**CYP2, Peptidyl-prolyl cis-trans isomerase 2 in Glycine max [A0A0R0H9T5]**

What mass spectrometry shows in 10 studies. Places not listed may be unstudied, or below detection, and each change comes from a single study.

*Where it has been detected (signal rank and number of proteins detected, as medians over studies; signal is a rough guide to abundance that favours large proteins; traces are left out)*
* radicle [#20 of 3100 (1 study)]
* alternative protein food [#99 of 4300 (1 study)]
* seed [#100 of 3500 (1 study)]
* root [#160 of 5500 (1 study)]
* miso (microbial community with Glycine max) [#81 of 1200 (1 study)]
* tofu [#90 of 1300 (1 study)]
* tempeh (microbial community with Glycine max) [#90 of 1100 (1 study)]
* leaf [#120 of 1800 (4 studies, 38 to 290)]
* leaf (Glycine max with Tetranychus urticae) [#150 of 840 (1 study)]
* soy milk [#99 of 160 (1 study)]

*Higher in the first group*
* first trifoliate leaves of soybean (Williams 82) seedlings grown hydroponically | low phosphate vs high phosphate | 2-fold (n=3)